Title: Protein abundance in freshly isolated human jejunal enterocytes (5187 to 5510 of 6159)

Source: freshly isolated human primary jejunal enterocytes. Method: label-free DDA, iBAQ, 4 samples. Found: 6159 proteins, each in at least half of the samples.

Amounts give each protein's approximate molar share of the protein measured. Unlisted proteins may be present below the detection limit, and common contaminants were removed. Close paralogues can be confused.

ATG2A (Autophagy-related protein 2 homolog A) — 1.1 ppm
TEX10 (Testis-expressed protein 10) — 1.1 ppm, seen in 3 of 4
PLD3 (5'-3' exonuclease PLD3) — 1.1 ppm, seen in 2 of 4
ADNP (Activity-dependent neuroprotector homeobox protein) — 1.1 ppm, seen in 3 of 4
AFTPH (Aftiphilin) — 1.1 ppm
AIF1 (Allograft inflammatory factor 1) — 1.1 ppm, seen in 2 of 4
NEDD4 (E3 ubiquitin-protein ligase NEDD4) — 1.1 ppm
DHPS (Deoxyhypusine synthase) — 1.1 ppm
PLEKHO2 (Pleckstrin homology domain-containing family O member 2) — 1.1 ppm, seen in 2 of 4
RNF31 (E3 ubiquitin-protein ligase RNF31) — 1.1 ppm, seen in 3 of 4
KIF3B (Kinesin-like protein KIF3B) — 1.1 ppm
AQR (RNA helicase aquarius) — 1.1 ppm
CWC27 (Spliceosome-associated protein CWC27 homolog) — 1.1 ppm, seen in 3 of 4
TERF2IP (Telomeric repeat-binding factor 2-interacting protein 1) — 1.1 ppm, seen in 3 of 4
CASZ1 (Zinc finger protein castor homolog 1) — 1.1 ppm
LMTK2 (Serine/threonine-protein kinase LMTK2) — 1.1 ppm
MSH6 (DNA mismatch repair protein Msh6) — 1.1 ppm
NUP42 (Nucleoporin NUP42) — 1.1 ppm, seen in 2 of 4
EPB41L1 (Band 4.1-like protein 1) — 1.1 ppm
TSR1 (Pre-rRNA-processing protein TSR1 homolog) — 1.1 ppm
PDE4DIP (Myomegalin) — 1.1 ppm
NIBAN1 (Protein Niban 1) — 1.1 ppm
UBAP2 (Ubiquitin-associated protein 2) — 1.1 ppm
SRM (Spermidine synthase) — 1.1 ppm, seen in 3 of 4
BAZ1B (Tyrosine-protein kinase BAZ1B) — 1.1 ppm
POLD1 (DNA polymerase delta catalytic subunit) — 1.1 ppm
CLASP1 (CLIP-associating protein 1) — 1.1 ppm
NOL4L (Nucleolar protein 4-like) — 1.1 ppm, seen in 2 of 4
PIK3AP1 (Phosphoinositide 3-kinase adapter protein 1) — 1.1 ppm
MTMR14 (Phosphatidylinositol-3,5-bisphosphate 3-phosphatase MTMR14) — 1.1 ppm, seen in 3 of 4
KIF13A (Kinesin-like protein KIF13A) — 1.1 ppm
MID1 (E3 ubiquitin-protein ligase Midline-1) — 1.1 ppm, seen in 3 of 4
CCNT1 (Cyclin-T1) — 1 ppm
UTP18 (U3 small nucleolar RNA-associated protein 18 homolog) — 1 ppm
UBFD1 (Ubiquitin domain-containing protein UBFD1) — 1 ppm, seen in 3 of 4
ARHGAP44 (Rho GTPase-activating protein 44) — 1 ppm
SCAF11 (Protein SCAF11) — 1 ppm
ALDH4A1 (Delta-1-pyrroline-5-carboxylate dehydrogenase, mitochondrial) — 1 ppm, seen in 3 of 4
PADI2 (Protein-arginine deiminase type-2) — 1 ppm
EEF2K (Eukaryotic elongation factor 2 kinase) — 1 ppm, seen in 3 of 4
APLP2 (Amyloid beta precursor like protein 2) — 1 ppm, seen in 3 of 4
DHX32 (Putative pre-mRNA-splicing factor ATP-dependent RNA helicase DHX32) — 1 ppm, seen in 3 of 4
XPO4 (Exportin-4) — 1 ppm
FGGY (FGGY carbohydrate kinase domain-containing protein) — 1 ppm
SEMA4B (Semaphorin-4B) — 1 ppm, seen in 3 of 4
POLRMT (DNA-directed RNA polymerase, mitochondrial) — 1 ppm
ANKZF1 (tRNA endonuclease ANKZF1) — 1 ppm, seen in 2 of 4
Naa20 (N-alpha-acetyltransferase 20) — 1 ppm, seen in 2 of 4
BLOC1S5 (Biogenesis of lysosome-related organelles complex 1 subunit 5) — 1 ppm, seen in 3 of 4
BRD4 (Bromodomain-containing protein 4) — 1 ppm, seen in 3 of 4
PTPN12 (Tyrosine-protein phosphatase non-receptor type 12) — 1 ppm
UTP3 (Something about silencing protein 10) — 1 ppm
AKAP9 (A-kinase anchor protein 9) — 1 ppm
ERCC5 (DNA excision repair protein ERCC-5) — 1 ppm, seen in 3 of 4
CHD1L (Chromodomain-helicase-DNA-binding protein 1-like) — 1 ppm, seen in 3 of 4
BEND7 (BEN domain-containing protein 7) — 1 ppm
CHEK2 (Serine/threonine-protein kinase Chk2) — 1 ppm, seen in 3 of 4
RRP12 (RRP12-like protein) — 1 ppm
AJUBA (LIM domain-containing protein ajuba) — 1 ppm, seen in 2 of 4
MYO19 (Unconventional myosin-XIX) — 1 ppm, seen in 3 of 4
NCKIPSD (NCK-interacting protein with SH3 domain) — 1 ppm, seen in 3 of 4
TNFAIP2 (Tumor necrosis factor alpha-induced protein 2) — 1 ppm, seen in 3 of 4
WDR45B (WD repeat domain phosphoinositide-interacting protein 3) — 1 ppm, seen in 2 of 4
UBASH3B (Ubiquitin-associated and SH3 domain-containing protein B) — 1 ppm
THEM4 (Acyl-coenzyme A thioesterase THEM4) — 1 ppm, seen in 2 of 4
ANKIB1 (Ankyrin repeat and IBR domain-containing protein 1) — 1 ppm
PHLDA2 (Pleckstrin homology-like domain family A member 2) — 1 ppm, seen in 2 of 4
CLIP2 (CAP-Gly domain-containing linker protein 2) — 1 ppm
DNAJC21 (DnaJ homolog subfamily C member 21) — 1 ppm
PWP2 (Periodic tryptophan protein 2 homolog) — 1 ppm, seen in 3 of 4
HEATR1 (HEAT repeat-containing protein 1) — 0.99 ppm
INTS7 (Integrator complex subunit 7) — 0.99 ppm
ZDHHC20 (Palmitoyltransferase ZDHHC20) — 0.99 ppm, seen in 3 of 4
DIP2B (Disco-interacting protein 2 homolog B) — 0.99 ppm, seen in 3 of 4
DIDO1 (Death-inducer obliterator 1) — 0.98 ppm
LRRC8D (Volume-regulated anion channel subunit LRRC8D) — 0.98 ppm
CHST4 (Carbohydrate sulfotransferase 4) — 0.98 ppm, seen in 3 of 4
Wwp1 (NEDD4-like E3 ubiquitin-protein ligase WWP1) — 0.97 ppm, seen in 2 of 4
RPUSD3 (Mitochondrial mRNA pseudouridine synthase RPUSD3) — 0.97 ppm, seen in 3 of 4
DAGLB (Diacylglycerol lipase-beta) — 0.97 ppm, seen in 2 of 4
PRRC2A (Protein PRRC2A) — 0.97 ppm, seen in 3 of 4
ORMDL1 (ORM1-like protein 1) — 0.97 ppm, seen in 3 of 4
MACO1 (Macoilin) — 0.97 ppm, seen in 3 of 4
LAMB1 (Laminin subunit beta-1) — 0.96 ppm
NOL6 (Nucleolar protein 6) — 0.96 ppm, seen in 3 of 4
PLXNA2 (Plexin-A2) — 0.96 ppm
PRTFDC1 (Phosphoribosyltransferase domain-containing protein 1) — 0.96 ppm, seen in 3 of 4
TBL3 (Transducin beta-like protein 3) — 0.96 ppm, seen in 3 of 4
TRAF6 (TNF receptor-associated factor 6) — 0.96 ppm, seen in 3 of 4
TNFRSF11A (Tumor necrosis factor receptor superfamily member 11A) — 0.96 ppm, seen in 2 of 4
NOB1 (RNA-binding protein NOB1) — 0.96 ppm
RBM33 (RNA-binding protein 33) — 0.96 ppm
DAB2IP (Disabled homolog 2-interacting protein) — 0.95 ppm
EDEM2 (ER degradation-enhancing alpha-mannosidase-like protein 2) — 0.95 ppm, seen in 3 of 4
CABIN1 (Calcineurin-binding protein cabin-1) — 0.95 ppm, seen in 2 of 4
PDRG1 (p53 and DNA damage-regulated protein 1) — 0.95 ppm, seen in 2 of 4
ARHGEF2 (Rho guanine nucleotide exchange factor 2) — 0.95 ppm, seen in 3 of 4
HSPA2 (Heat shock-related 70 kDa protein 2) — 0.95 ppm
BUD23 (18S rRNA (guanine-N(7))-methyltransferase) — 0.95 ppm, seen in 2 of 4
PIAS1 (E3 SUMO-protein ligase PIAS1) — 0.94 ppm, seen in 3 of 4
TMTC4 (Protein O-mannosyl-transferase TMTC4) — 0.94 ppm, seen in 3 of 4
AMBP (Protein AMBP) — 0.94 ppm, seen in 3 of 4
NES (Nestin) — 0.94 ppm, seen in 3 of 4
PKN1 (Serine/threonine-protein kinase N1) — 0.94 ppm, seen in 3 of 4
NOSTRIN (Nostrin) — 0.94 ppm, seen in 2 of 4
AP4M1 (AP-4 complex subunit mu-1) — 0.94 ppm, seen in 2 of 4
PHACTR4 (Phosphatase and actin regulator 4) — 0.94 ppm, seen in 3 of 4
CFAP298 (Cilia- and flagella-associated protein 298) — 0.94 ppm
DHX8 (ATP-dependent RNA helicase DHX8) — 0.94 ppm
PARG (Poly(ADP-ribose) glycohydrolase) — 0.93 ppm, seen in 3 of 4
ANGPTL4 (Angiopoietin-related protein 4) — 0.93 ppm, seen in 2 of 4
YBEY (Endoribonuclease YbeY) — 0.93 ppm, seen in 2 of 4
HSD17B7 (3-keto-steroid reductase/17-beta-hydroxysteroid dehydrogenase 7) — 0.93 ppm, seen in 2 of 4
CMTR1 (Cap-specific mRNA (nucleoside-2'-O-)-methyltransferase 1) — 0.93 ppm
ARFGEF3 (Brefeldin A-inhibited guanine nucleotide-exchange protein 3) — 0.92 ppm, seen in 2 of 4
ADSS1 (Adenylosuccinate synthetase isozyme 1) — 0.92 ppm
INTS3 (Integrator complex subunit 3) — 0.92 ppm
BPTF (Nucleosome-remodeling factor subunit BPTF) — 0.92 ppm, seen in 3 of 4
PRPH (Peripherin) — 0.92 ppm, seen in 2 of 4
MPHOSPH10 (U3 small nucleolar ribonucleoprotein protein MPP10) — 0.92 ppm
VWA5B2 (von Willebrand factor A domain-containing protein 5B2) — 0.92 ppm, seen in 3 of 4
BNIP5 (Protein BNIP5) — 0.92 ppm
SRPK2 (SRSF protein kinase 2) — 0.92 ppm
INPP5D (Phosphatidylinositol 3,4,5-trisphosphate 5-phosphatase 1) — 0.92 ppm
RB1 (Retinoblastoma-associated protein) — 0.92 ppm, seen in 3 of 4
DDX24 (ATP-dependent RNA helicase DDX24) — 0.91 ppm
PANK2 (Pantothenate kinase 2, mitochondrial) — 0.91 ppm, seen in 2 of 4
MAPRE3 (Microtubule-associated protein RP/EB family member 3) — 0.91 ppm, seen in 2 of 4
THUMPD3 (tRNA (guanine(6)-N(2))-methyltransferase THUMP3) — 0.91 ppm, seen in 2 of 4
CRTAP (Cartilage-associated protein) — 0.91 ppm, seen in 2 of 4
ARHGAP45 (Rho GTPase-activating protein 45) — 0.91 ppm
UPF3B (Regulator of nonsense transcripts 3B) — 0.91 ppm
TDRD7 (Tudor domain-containing protein 7) — 0.91 ppm, seen in 3 of 4
AKR1C2 (Aldo-keto reductase family 1 member C2) — 0.91 ppm, seen in 2 of 4
RRP7A (Ribosomal RNA-processing protein 7 homolog A) — 0.9 ppm
ARMC8 (Armadillo repeat-containing protein 8) — 0.9 ppm
PPP1R13L (RelA-associated inhibitor) — 0.9 ppm, seen in 2 of 4
Phf6 (PHD finger protein 6) — 0.9 ppm
Atp1a2 (Sodium/potassium-transporting ATPase subunit alpha-2) — 0.9 ppm, seen in 3 of 4
FANCI (Fanconi anemia group I protein) — 0.9 ppm, seen in 2 of 4
UBR1 (E3 ubiquitin-protein ligase UBR1) — 0.89 ppm
FASTKD2 (FAST kinase domain-containing protein 2, mitochondrial) — 0.89 ppm
CHLSN (Protein cholesin) — 0.89 ppm, seen in 2 of 4
TBC1D10A (TBC1 domain family member 10A) — 0.89 ppm, seen in 2 of 4
SIRT6 (NAD-dependent protein deacylase sirtuin-6) — 0.89 ppm, seen in 2 of 4
AP4S1 (AP-4 complex subunit sigma-1) — 0.89 ppm, seen in 2 of 4
C8orf33 (UPF0488 protein C8orf33) — 0.89 ppm, seen in 3 of 4
MYO9B (Unconventional myosin-IXb) — 0.89 ppm
NCAM1 (Neural cell adhesion molecule 1) — 0.89 ppm, seen in 2 of 4
ELF3 (ETS-related transcription factor Elf-3) — 0.89 ppm, seen in 3 of 4
MPHOSPH8 (M-phase phosphoprotein 8) — 0.89 ppm, seen in 3 of 4
TRAPPC10 (Trafficking protein particle complex subunit 10) — 0.89 ppm, seen in 3 of 4
HELZ2 (3'-5' exoribonuclease HELZ2) — 0.88 ppm, seen in 3 of 4
RSL24D1 (Probable ribosome biogenesis protein RLP24) — 0.88 ppm, seen in 3 of 4
NBEAL1 (Neurobeachin-like protein 1) — 0.88 ppm
DHX29 (ATP-dependent RNA helicase DHX29) — 0.88 ppm
PPP1R3D (Protein phosphatase 1 regulatory subunit 3D) — 0.88 ppm, seen in 3 of 4
ANK1 (Ankyrin-1) — 0.87 ppm
ANAPC7 (Anaphase-promoting complex subunit 7) — 0.87 ppm, seen in 3 of 4
URI1 (Unconventional prefoldin RPB5 interactor 1) — 0.87 ppm, seen in 3 of 4
CHAMP1 (Chromosome alignment-maintaining phosphoprotein 1) — 0.87 ppm
VPS39 (Vam6/Vps39-like protein) — 0.87 ppm
NAA30 (N-alpha-acetyltransferase 30) — 0.87 ppm, seen in 2 of 4
QSOX2 (Sulfhydryl oxidase 2) — 0.86 ppm
RIOX1 (Ribosomal oxygenase 1) — 0.86 ppm, seen in 2 of 4
EBNA1BP2 (Probable rRNA-processing protein EBP2) — 0.86 ppm, seen in 2 of 4
Abhd17b (Alpha/beta hydrolase domain-containing protein 17B) — 0.86 ppm, seen in 2 of 4
CHEK1 (Serine/threonine-protein kinase Chk1) — 0.86 ppm, seen in 3 of 4
RNASEL (2-5A-dependent ribonuclease) — 0.86 ppm
BIRC6 (Dual E2 ubiquitin-conjugating enzyme/E3 ubiquitin-protein ligase BIRC6) — 0.86 ppm
B4GALT7 (Beta-1,4-galactosyltransferase 7) — 0.85 ppm, seen in 2 of 4
CEBPZ (CCAAT/enhancer-binding protein zeta) — 0.85 ppm
NIPA1 (Magnesium transporter NIPA1) — 0.85 ppm, seen in 2 of 4
ME3 (NADP-dependent malic enzyme, mitochondrial) — 0.85 ppm
THEMIS (Protein THEMIS) — 0.85 ppm, seen in 3 of 4
FAM120B (Constitutive coactivator of peroxisome proliferator-activated receptor gamma) — 0.85 ppm, seen in 3 of 4
HLCS (Biotin--protein ligase) — 0.85 ppm, seen in 2 of 4
INPP5J (Phosphatidylinositol 4,5-bisphosphate 5-phosphatase A) — 0.85 ppm, seen in 3 of 4
SMN1 (Survival motor neuron protein) — 0.85 ppm, seen in 2 of 4
GEMIN4 (Gem-associated protein 4) — 0.84 ppm, seen in 3 of 4
ANKRD44 (Serine/threonine-protein phosphatase 6 regulatory ankyrin repeat subunit B) — 0.84 ppm, seen in 3 of 4
DHTKD1 (2-oxoadipate dehydrogenase complex component E1) — 0.84 ppm, seen in 3 of 4
MTMR12 (Myotubularin-related protein 12) — 0.84 ppm
GDF15 (Growth/differentiation factor 15) — 0.84 ppm, seen in 2 of 4
DDX52 (Probable ATP-dependent RNA helicase DDX52) — 0.84 ppm, seen in 2 of 4
XPO5 (Exportin-5) — 0.84 ppm
MED17 (Mediator of RNA polymerase II transcription subunit 17) — 0.84 ppm
SMG8 (Nonsense-mediated mRNA decay factor SMG8) — 0.84 ppm
ATP9A (Probable phospholipid-transporting ATPase IIA) — 0.83 ppm, seen in 2 of 4
SLC26A6 (Solute carrier family 26 member 6) — 0.83 ppm, seen in 3 of 4
KDM3B (Lysine-specific demethylase 3B) — 0.83 ppm
PHC3 (Polyhomeotic-like protein 3) — 0.83 ppm, seen in 2 of 4
VPS8 (Vacuolar protein sorting-associated protein 8 homolog) — 0.83 ppm
ARHGEF35 (Rho guanine nucleotide exchange factor 35) — 0.83 ppm, seen in 2 of 4
FTSJ3 (pre-rRNA 2'-O-ribose RNA methyltransferase FTSJ3) — 0.83 ppm
St7 (Suppressor of tumorigenicity 7 protein) — 0.83 ppm, seen in 2 of 4
CENPC (Centromere protein C) — 0.82 ppm, seen in 3 of 4
XPO6 (Exportin-6) — 0.82 ppm, seen in 3 of 4
INTS13 (Integrator complex subunit 13) — 0.82 ppm, seen in 3 of 4
BAZ2A (Bromodomain adjacent to zinc finger domain protein 2A) — 0.82 ppm
Adcy6/Adcy5 (Adenylate cyclase type 6) — 0.81 ppm, seen in 3 of 4
TRIM16 (Tripartite motif-containing protein 16) — 0.81 ppm, seen in 3 of 4
CEP170B (Centrosomal protein of 170 kDa protein B) — 0.81 ppm, seen in 3 of 4
A2M (Alpha-2-macroglobulin) — 0.81 ppm, seen in 3 of 4
TLCD3A (TLC domain-containing protein 3A) — 0.81 ppm, seen in 2 of 4
PIP5K1B (Phosphatidylinositol 4-phosphate 5-kinase type-1 beta) — 0.81 ppm, seen in 3 of 4
CD81 (CD81 antigen) — 0.81 ppm, seen in 2 of 4
SYNRG (Synergin gamma) — 0.81 ppm, seen in 3 of 4
Exoc6b (Exocyst complex component 6B) — 0.8 ppm
ERAL1 (GTPase Era, mitochondrial) — 0.8 ppm, seen in 3 of 4
PRCP (Lysosomal Pro-X carboxypeptidase) — 0.8 ppm, seen in 3 of 4
SSNA1 (Microtubule nucleation factor SSNA1) — 0.8 ppm, seen in 3 of 4
CD2 (T-cell surface antigen CD2) — 0.8 ppm
WDR20 (WD repeat-containing protein 20) — 0.8 ppm
METTL14 (N(6)-adenosine-methyltransferase non-catalytic subunit METTL14) — 0.8 ppm, seen in 2 of 4
SH3YL1 (SH3 domain-containing YSC84-like protein 1) — 0.79 ppm, seen in 2 of 4
FBXO44 (F-box only protein 44) — 0.79 ppm, seen in 3 of 4
MED12 (Mediator of RNA polymerase II transcription subunit 12) — 0.79 ppm, seen in 3 of 4
SSX2IP (Afadin- and alpha-actinin-binding protein) — 0.79 ppm
SPART (Spartin) — 0.79 ppm, seen in 3 of 4
TPCN1 (Two pore channel protein 1) — 0.79 ppm, seen in 3 of 4
RPP30 (Ribonuclease P protein subunit p30) — 0.79 ppm
BRD2 (Bromodomain-containing protein 2) — 0.79 ppm, seen in 3 of 4
SIPA1 (Signal-induced proliferation-associated protein 1) — 0.79 ppm, seen in 3 of 4
ITSN2 (Intersectin-2) — 0.79 ppm
Rps6kb1 (Ribosomal protein S6 kinase beta-1) — 0.79 ppm, seen in 3 of 4
NLRP2 (NACHT, LRR and PYD domains-containing protein 2) — 0.79 ppm, seen in 3 of 4
RPP14 (Ribonuclease P protein subunit p14) — 0.78 ppm
NCOA7 (Nuclear receptor coactivator 7) — 0.78 ppm
ARHGEF37 (Rho guanine nucleotide exchange factor 37) — 0.78 ppm, seen in 2 of 4
MET (Hepatocyte growth factor receptor) — 0.78 ppm
C1orf198 (Uncharacterized protein C1orf198) — 0.78 ppm, seen in 2 of 4
STARD3 (StAR-related lipid transfer protein 3) — 0.78 ppm, seen in 3 of 4
AEBP1 (Adipocyte enhancer-binding protein 1) — 0.78 ppm, seen in 3 of 4
ERCC4 (DNA repair endonuclease XPF) — 0.78 ppm, seen in 3 of 4
LAMC2 (Laminin subunit gamma-2) — 0.78 ppm
SUGP1 (SURP and G-patch domain-containing protein 1) — 0.77 ppm, seen in 3 of 4
PHC2 (Polyhomeotic-like protein 2) — 0.77 ppm, seen in 2 of 4
NFXL1 (NF-X1-type zinc finger protein NFXL1) — 0.77 ppm
CCDC50 (Coiled-coil domain-containing protein 50) — 0.77 ppm, seen in 3 of 4
GRAMD1B (Protein Aster-B) — 0.77 ppm, seen in 3 of 4
BTAF1 (TATA-binding protein-associated factor 172) — 0.77 ppm
CRTC2 (CREB-regulated transcription coactivator 2) — 0.77 ppm, seen in 2 of 4
NMT2 (Glycylpeptide N-tetradecanoyltransferase 2) — 0.77 ppm
DDX54 (ATP-dependent RNA helicase DDX54) — 0.77 ppm, seen in 3 of 4
KHDRBS3 (KH domain-containing, RNA-binding, signal transduction-associated protein 3) — 0.77 ppm, seen in 2 of 4
TMED8 (Protein TMED8) — 0.76 ppm, seen in 2 of 4
GTF3C1 (General transcription factor 3C polypeptide 1) — 0.76 ppm, seen in 3 of 4
SUCO (SUN domain-containing ossification factor) — 0.76 ppm
SNX13 (Sorting nexin-13) — 0.76 ppm, seen in 3 of 4
CYP4V2 (Cytochrome P450 4V2) — 0.76 ppm, seen in 2 of 4
TMEM176B (Transmembrane protein 176B) — 0.76 ppm, seen in 2 of 4
SLC25A37 (Mitoferrin-1) — 0.76 ppm, seen in 2 of 4
NAA35 (N-alpha-acetyltransferase 35, NatC auxiliary subunit) — 0.76 ppm
RPS6KA4 (Ribosomal protein S6 kinase alpha-4) — 0.76 ppm, seen in 3 of 4
GRAMD1C (Protein Aster-C) — 0.76 ppm, seen in 3 of 4
TMC6 (Transmembrane channel-like protein 6) — 0.75 ppm, seen in 2 of 4
ZNF148 (Zinc finger protein 148) — 0.75 ppm, seen in 3 of 4
ZFP36L2 (mRNA decay activator protein ZFP36L2) — 0.75 ppm
MATN2 (Matrilin-2) — 0.75 ppm, seen in 3 of 4
BECN1 (Beclin-1) — 0.75 ppm, seen in 3 of 4
GGT7 (Glutathione hydrolase 7) — 0.75 ppm, seen in 2 of 4
ARHGAP5 (Rho GTPase-activating protein 5) — 0.75 ppm
NOS2 (Nitric oxide synthase, inducible) — 0.75 ppm, seen in 3 of 4
SH3D21 (SH3 domain-containing protein 21) — 0.75 ppm, seen in 2 of 4
TRIM5 (Tripartite motif-containing protein 5) — 0.75 ppm, seen in 3 of 4
NF1 (Neurofibromin) — 0.75 ppm
RNF25 (E3 ubiquitin-protein ligase RNF25) — 0.74 ppm, seen in 2 of 4
MED24 (Mediator of RNA polymerase II transcription subunit 24) — 0.74 ppm, seen in 3 of 4
CDR2L (Cerebellar degeneration-related protein 2-like) — 0.74 ppm, seen in 3 of 4
CHRAC1 (Chromatin accessibility complex protein 1) — 0.74 ppm, seen in 2 of 4
FOCAD (Focadhesin) — 0.74 ppm
SLC4A1AP (Kanadaptin) — 0.74 ppm
CLEC16A (Protein CLEC16A) — 0.74 ppm, seen in 2 of 4
TREX1 (Three-prime repair exonuclease 1) — 0.74 ppm, seen in 2 of 4
OSBPL2 (Oxysterol-binding protein-related protein 2) — 0.74 ppm, seen in 3 of 4
COX18 (Cytochrome c oxidase assembly protein COX18, mitochondrial) — 0.74 ppm, seen in 2 of 4
TSC1 (Hamartin) — 0.74 ppm
POLR3D (DNA-directed RNA polymerase III subunit RPC4) — 0.74 ppm, seen in 3 of 4
EIF4ENIF1 (Eukaryotic translation initiation factor 4E transporter) — 0.73 ppm, seen in 3 of 4
ARHGEF18 (Rho guanine nucleotide exchange factor 18) — 0.73 ppm, seen in 3 of 4
SURF2 (Surfeit locus protein 2) — 0.73 ppm, seen in 2 of 4
ARB2A (Cotranscriptional regulator ARB2A) — 0.73 ppm, seen in 2 of 4
PPP1R13B (Apoptosis-stimulating of p53 protein 1) — 0.73 ppm, seen in 3 of 4
TACC2 (Transforming acidic coiled-coil-containing protein 2) — 0.72 ppm
MMTAG2 (Multiple myeloma tumor-associated protein 2) — 0.72 ppm, seen in 2 of 4
DHRS13 (Dehydrogenase/reductase SDR family member 13) — 0.72 ppm, seen in 2 of 4
SH2D4A (SH2 domain-containing protein 4A) — 0.72 ppm
KAT7 (Histone acetyltransferase KAT7) — 0.72 ppm, seen in 3 of 4
ARID2 (AT-rich interactive domain-containing protein 2) — 0.71 ppm
Fbxl20 (F-box/LRR-repeat protein 20) — 0.71 ppm, seen in 2 of 4
PSME3IP1 (PSME3-interacting protein) — 0.71 ppm, seen in 3 of 4
SMPD2 (Sphingomyelin phosphodiesterase 2) — 0.71 ppm, seen in 2 of 4
C12orf57 (Protein C10) — 0.71 ppm, seen in 2 of 4
RBPJ (Recombining binding protein suppressor of hairless) — 0.71 ppm, seen in 2 of 4
KDM2A (Lysine-specific demethylase 2A) — 0.71 ppm, seen in 2 of 4
TRMT1 (tRNA (guanine(26)-N(2))-dimethyltransferase) — 0.71 ppm, seen in 2 of 4
PRORP (Mitochondrial ribonuclease P catalytic subunit) — 0.7 ppm, seen in 3 of 4
ANKLE2 (Ankyrin repeat and LEM domain-containing protein 2) — 0.7 ppm, seen in 3 of 4
RPP40 (Ribonuclease P protein subunit p40) — 0.7 ppm, seen in 3 of 4
COBLL1 (Cordon-bleu protein-like 1) — 0.7 ppm
NUDCD3 (NudC domain-containing protein 3) — 0.7 ppm, seen in 3 of 4
MEN1 (Menin) — 0.7 ppm, seen in 2 of 4
ELMO2 (Engulfment and cell motility protein 2) — 0.7 ppm, seen in 3 of 4
RAD50 (DNA repair protein RAD50) — 0.7 ppm
PNPLA4 (Patatin-like phospholipase domain-containing protein 4) — 0.69 ppm, seen in 2 of 4
Med8 (Mediator of RNA polymerase II transcription subunit 8) — 0.69 ppm, seen in 2 of 4
CC2D1B (Coiled-coil and C2 domain-containing protein 1B) — 0.69 ppm
ICA1 (Islet cell autoantigen 1) — 0.69 ppm
RAB12 (Ras-related protein Rab-12) — 0.69 ppm, seen in 3 of 4
B3GLCT (Beta-1,3-glucosyltransferase) — 0.69 ppm, seen in 3 of 4
CCDC32 (Coiled-coil domain-containing protein 32) — 0.69 ppm, seen in 2 of 4
TCP11L1 (T-complex protein 11-like protein 1) — 0.69 ppm, seen in 2 of 4
Snrk (SNF-related serine/threonine-protein kinase) — 0.69 ppm, seen in 2 of 4
GPR39 (G-protein coupled receptor 39) — 0.69 ppm, seen in 2 of 4
GAN (Gigaxonin) — 0.68 ppm, seen in 3 of 4
SYP (Synaptophysin) — 0.68 ppm, seen in 2 of 4
Prkcb (Protein kinase C beta type) — 0.68 ppm, seen in 3 of 4
NGLY1 (Peptide-N(4)-(N-acetyl-beta-glucosaminyl)asparagine amidase) — 0.68 ppm, seen in 2 of 4
MPZL1 (Myelin protein zero-like protein 1) — 0.68 ppm, seen in 2 of 4
WDR59 (GATOR2 complex protein WDR59) — 0.68 ppm
AFG2A (ATPase family gene 2 protein homolog A) — 0.68 ppm
CACTIN (Splicing factor Cactin) — 0.68 ppm, seen in 3 of 4
KTI12 (Protein KTI12 homolog) — 0.68 ppm, seen in 2 of 4